**argS Arginine--tRNA ligase, Bacteroides thetaiotaomicron**

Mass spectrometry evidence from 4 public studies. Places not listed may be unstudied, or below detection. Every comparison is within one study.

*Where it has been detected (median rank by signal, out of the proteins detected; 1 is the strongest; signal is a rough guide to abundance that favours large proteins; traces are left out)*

cultured cells | #350 of 1900 (4 studies, 120 to 530)
cultured cells (Bacteroides thetaiotaomicron with Agathobacter rectalis) | #360 of 2000 (1 study)

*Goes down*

whole cells of Bacteroides thetaiotaomicron VPI-5482 | rokA (glucokinase) deletion vs wild type | 1.5x (n=5)